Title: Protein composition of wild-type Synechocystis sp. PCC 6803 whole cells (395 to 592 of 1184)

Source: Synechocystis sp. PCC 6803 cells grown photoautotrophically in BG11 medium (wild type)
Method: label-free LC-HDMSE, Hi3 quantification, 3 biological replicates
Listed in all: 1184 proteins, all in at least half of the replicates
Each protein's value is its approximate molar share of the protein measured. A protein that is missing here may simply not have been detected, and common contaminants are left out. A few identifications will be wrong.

395. bipA, Large ribosomal subunit assembly factor BipA  0.035%
396. slr0606, Slr0606 protein  0.034%
397. sll1188, Sll1188 protein  0.034%
398. slr1205, Ferredoxin component  0.033%
399. pyrC, Dihydroorotase  0.033%
400. hhoA, Putative serine protease HhoA  0.033%
401. sll1771, Sll1771 protein  0.033%
402. gltB, Ferredoxin-dependent glutamate synthase 1  0.033%
403. futA1, Iron uptake protein A1  0.033%
404. trpA, Tryptophan synthase alpha chain  0.033%
405. slr0962, Slr0962 protein  0.033%
406. sll0446, Sll0446 protein  0.033%
407. sll0982, Uncharacterized thylakoid-associated protein sll0982  0.033%
408. argJ, Arginine biosynthesis bifunctional protein ArgJ  0.033%
409. pstB2, Phosphate import ATP-binding protein PstB 2  0.033%
410. ftrC, Ferredoxin-thioredoxin reductase, catalytic chain  0.033%
411. slr0074, Iron-sulfur cluster assembly SufBD family protein slr0074  0.032%
412. gap1, Glyceraldehyde-3-phosphate dehydrogenase 1  0.032%
413. sll0518, Sll0518 protein  0.032%
414. pheS, Phenylalanine--tRNA ligase alpha subunit  0.032%
415. putA, Delta-1-pyrroline-5-carboxylate dehydrogenase  0.032%
416. gltS, Ferredoxin-dependent glutamate synthase 2  0.032%
417. rub, Rubredoxin  0.032%
418. slr0058, Slr0058 protein  0.032%
419. comB, Probable 2-phosphosulfolactate phosphatase  0.032%
420. slr1909, NarL subfamily  0.031%
421. slr0869, Slr0869 protein  0.031%
422. ccmL, Carboxysome shell vertex protein CcmL  0.031%
423. slr0006, Slr0006 protein  0.031%
424. sll0185, Sll0185 protein  0.031%
425. valS, Valine--tRNA ligase  0.031%
426. slr0431, Slr0431 protein  0.031%
427. zam, Acetazolamide conferring resistance protein zam  0.03%
428. ssl1972, UPF0367 protein ssl1972  0.03%
429. slr1513, Membrane-associated protein slr1513  0.03%
430. glgA2, Probable glycogen synthase 2  0.03%
431. glyS, Glycine--tRNA ligase beta subunit  0.03%
432. slr1322, Metalloprotease slr1322  0.03%
433. rre1, Response regulator Rre1  0.03%
434. slr0151, Slr0151 protein  0.03%
435. slr0769, Slr0769 protein  0.029%
436. rplJ, Large ribosomal subunit protein uL10  0.029%
437. sll1298, Putative carboxymethylenebutenolidase  0.029%
438. degT, Pleiotropic regulatory protein  0.029%
439. sll0180, Sll0180 protein  0.029%
440. slr1624, Slr1624 protein  0.029%
441. leuC, 3-isopropylmalate dehydratase large subunit  0.028%
442. sll1835, Sll1835 protein  0.028%
443. hliD, High light-inducible protein HliD  0.028%
444. slr0039, Uncharacterized protein slr0039  0.028%
445. cpcT, Chromophore lyase CpcT/CpeT  0.028%
446. slr0677, Putative biopolymer transport protein ExbB-like 2  0.028%
447. ycf3, Photosystem I assembly protein Ycf3  0.028%
448. thf1, Protein Thf1  0.028%
449. gcvH, Glycine cleavage system H protein  0.028%
450. slr1900, Slr1900 protein  0.028%
451. slr0609, 47 kD protein  0.028%
452. sll1021, Flotillin family inner membrane protein sll1021  0.028%
453. slr1970, Slr1970 protein  0.027%
454. gst, Glutathione S-transferase  0.027%
455. sll0208, Aldehyde decarbonylase  0.027%
456. rpmE, Large ribosomal subunit protein bL31  0.027%
457. ilvG, Acetolactate synthase  0.027%
458. dnaN, Beta sliding clamp  0.027%
459. slr0049, Carboxyaminopropylagmatine dehydrogenase  0.027%
460. folB, Probable dihydroneopterin aldolase  0.027%
461. prlC, Oligopeptidase A  0.027%
462. slr1272, Slr1272 protein  0.027%
463. sll1526, Uncharacterized protein sll1526  0.027%
464. sll0755, Putative peroxiredoxin sll0755  0.027%
465. sll0224, Sll0224 protein  0.026%
466. gad, Glutamate decarboxylase  0.026%
467. dnaJ1, Chaperone protein DnaJ 1  0.026%
468. ycf37, Ycf37 gene product  0.026%
469. rne, Ribonuclease E  0.026%
470. slr0848, Slr0848 protein  0.026%
471. hisA, 1-(5-phosphoribosyl)-5-[(5-phosphoribosylamino)methylideneamino] imidazole-4-carboxamide isomerase  0.026%
472. topA, DNA topoisomerase 1  0.026%
473. slr0148, Ferredoxin  0.026%
474. dapF, Diaminopimelate epimerase  0.026%
475. slr1299, UDP-glucose 6-dehydrogenase  0.025%
476. sll1380, Sll1380 protein  0.025%
477. katG, Catalase-peroxidase  0.025%
478. sll7087, CRISPR type III-associated protein domain-containing protein  0.025%
479. futA2, Iron uptake protein A2  0.025%
480. sll1305, Sll1305 protein  0.025%
481. gatC, Glutamyl-tRNA(Gln) amidotransferase subunit C  0.025%
482. trpS, Tryptophan--tRNA ligase  0.025%
483. proS, Proline--tRNA ligase  0.025%
484. ape2, Aminopeptidase  0.025%
485. gyrA, DNA gyrase subunit A  0.025%
486. ureC, Urease subunit alpha  0.025%
487. slr0369, Cation or drug efflux system protein  0.025%
488. sll1680, Sll1680 protein  0.024%
489. carA, Carbamoyl phosphate synthase small chain  0.024%
490. acsA, Acetyl-coenzyme A synthetase  0.024%
491. hisD, Histidinol dehydrogenase  0.024%
492. sll0553, Sll0553 protein  0.024%
493. slr2005, Slr2005 protein  0.024%
494. cpcS1, Chromophore lyase CpcS/CpeS 1  0.024%
495. pyrH, Uridylate kinase  0.024%
496. fabI, Enoyl-[acyl-carrier-protein] reductase [NADH] FabI  0.024%
497. ssl0467, Ssl0467 protein  0.024%
498. sll1033, Sll1033 protein  0.024%
499. sll1702, Ycf51-like protein  0.024%
500. slr1276, Slr1276 protein  0.024%
501. sll1682, Alanine dehydrogenase  0.024%
502. slr1097, Slr1097 protein  0.023%
503. nusB, Transcription antitermination protein NusB  0.023%
504. sll1089, Sll1089 protein  0.023%
505. fusB, Elongation factor G 2  0.023%
506. slr1800, Slr1800 protein  0.023%
507. argC, N-acetyl-gamma-glutamyl-phosphate reductase  0.023%
508. slr0398, Slr0398 protein  0.023%
509. trpB, Tryptophan synthase beta chain  0.023%
510. infA, Translation initiation factor IF-1  0.023%
511. slr1794, Slr1794 protein  0.023%
512. sll1491, Uncharacterized WD repeat-containing protein sll1491  0.023%
513. argD, Acetylornithine aminotransferase  0.023%
514. dxr, 1-deoxy-D-xylulose 5-phosphate reductoisomerase  0.023%
515. gltA, Citrate synthase  0.023%
516. sll1118, UPF0145 protein sll118  0.022%
517. spoIID, Sporulation protein SpoIID  0.022%
518. hisC, Histidinol-phosphate aminotransferase  0.022%
519. hlyB, HlyB family  0.022%
520. slr0455, Slr0455 protein  0.022%
521. phaB, Acetoacetyl-CoA reductase  0.022%
522. gltX, Glutamate--tRNA ligase  0.022%
523. ndhM, NAD(P)H-quinone oxidoreductase subunit M  0.022%
524. ppc, Phosphoenolpyruvate carboxylase  0.022%
525. slr0909, Slr0909 protein  0.021%
526. thiC, Phosphomethylpyrimidine synthase  0.021%
527. ssl2781, Ssl2781 protein  0.021%
528. sll0314, Sll0314 protein  0.021%
529. ccmK3, Carboxysome shell protein CcmK3  0.021%
530. ileS, Isoleucine--tRNA ligase  0.021%
531. ssl2595, Ssl2595 protein  0.021%
532. chlM, Magnesium-protoporphyrin O-methyltransferase  0.021%
533. sll0293, Sll0293 protein  0.021%
534. ssr0332, Ssr0332 protein  0.021%
535. sll0051, Sll0051 protein  0.02%
536. purL, Phosphoribosylformylglycinamidine synthase subunit PurL  0.02%
537. sll0735, Sll0735 protein  0.02%
538. atpB, ATP synthase subunit a  0.02%
539. kaiB1, Circadian clock oscillator protein KaiB1  0.02%
540. sll1530, Sll1530 protein  0.02%
541. gspE, General secretion pathway protein E  0.02%
542. sll1961, Sll1961 protein  0.02%
543. ycf39, Photosystem II assembly factor Ycf39  0.02%
544. sll1456, Sll1456 protein  0.02%
545. slr1609, Long-chain-fatty-acid CoA ligase  0.02%
546. argH, Argininosuccinate lyase  0.02%
547. slr1702, Slr1702 protein  0.02%
548. clpB2, Chaperone protein ClpB 2  0.02%
549. slr1042, CheY subfamily  0.02%
550. infC, Translation initiation factor IF-3  0.02%
551. clpX, ATP-dependent Clp protease ATP-binding subunit ClpX  0.02%
552. aroB, 3-dehydroquinate synthase  0.02%
553. sll1053, Sll1053 protein  0.02%
554. sll0422, Isoaspartyl peptidase/L-asparaginase  0.02%
555. thrS, Threonine--tRNA ligase  0.019%
556. slr1949, Thylakoid membrane protein slr1949  0.019%
557. dapA, 4-hydroxy-tetrahydrodipicolinate synthase  0.019%
558. slr0607, Slr0607 protein  0.019%
559. slr2025, Slr2025 protein  0.019%
560. clpP2, ATP-dependent Clp protease proteolytic subunit 2  0.019%
561. accB, Biotin carboxyl carrier protein of acetyl-CoA carboxylase  0.019%
562. sll1783, Uncharacterized protein sll1783  0.019%
563. slr0708, Slr0708 protein  0.019%
564. slr1796, Thylakoid membrane protein slr1796  0.019%
565. slr1140, 3-amino-5-hydroxybenzoic acid synthase  0.019%
566. slr0076, Iron-sulfur cluster assembly SufBD family protein slr0076  0.019%
567. argB, Acetylglutamate kinase  0.019%
568. gltD, NADH-glutamate synthase small subunit  0.019%
569. slr1234, Uncharacterized HIT-like protein slr1234  0.019%
570. ssr2857, Ssr2857 protein  0.019%
571. slr0637, Slr0637 protein  0.019%
572. slr1342, Slr1342 protein  0.019%
573. slr0624, Slr0624 protein  0.019%
574. slr0208, Peptidylprolyl isomerase  0.019%
575. ymxG, Processing protease  0.018%
576. hemH, Ferrochelatase  0.018%
577. sll0274, Sll0274 protein  0.018%
578. ssr3341, Ssr3341 protein  0.018%
579. glnH, Glutamine-binding periplasmic protein/glutamine transport system permease protein  0.018%
580. slr0841, Slr0841 protein  0.018%
581. glmS, Glutamine--fructose-6-phosphate aminotransferase [isomerizing]  0.018%
582. cysM, Cysteine synthase  0.018%
583. slr1982, CheY subfamily  0.018%
584. tar, Methyl-accepting chemotaxis protein II  0.018%
585. sll1150, Sll1150 protein  0.018%
586. ccaA, Carbonic anhydrase  0.017%
587. fda, Fructose-bisphosphate aldolase class 1  0.017%
588. slr1338, Slr1338 protein  0.017%
589. fabZ, 3-hydroxyacyl-[acyl-carrier-protein] dehydratase FabZ  0.017%
590. slr0731, Slr0731 protein  0.017%
591. slr1266, Slr1266 protein  0.017%
592. slr0695, Slr0695 protein  0.017%